== ATP6 (ATP synthase subunit a) in Saccharomyces cerevisiae ==

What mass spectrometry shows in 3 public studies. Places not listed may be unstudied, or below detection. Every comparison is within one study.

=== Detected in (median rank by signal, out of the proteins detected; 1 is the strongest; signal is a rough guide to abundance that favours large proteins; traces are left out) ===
- colonies — #1400 of 2500 (1 study)

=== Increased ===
- ethanol vs glucose as carbon source, wild type, in Saccharomyces cerevisiae cells: quantified only in WT ethanol (n=4)

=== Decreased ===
- 10 h vs 0 h in sporulation medium, in diploid SK1 budding yeast cells: 1.7× (n=3)